Title: F1RJL7 – Disintegrin and metalloproteinase domain-containing protein 1a-like, Sus scrofa

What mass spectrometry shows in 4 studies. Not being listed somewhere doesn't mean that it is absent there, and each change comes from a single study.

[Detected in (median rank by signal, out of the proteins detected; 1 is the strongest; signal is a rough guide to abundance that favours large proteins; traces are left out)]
• sperm	#180 of 1700 (1 study)
• sperm	#360 of 1800 (1 study)

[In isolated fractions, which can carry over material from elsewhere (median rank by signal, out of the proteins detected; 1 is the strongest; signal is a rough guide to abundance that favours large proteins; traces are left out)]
• seminal plasma, extracellular vesicles	#300 of 1400 (2 studies, 120 to 470)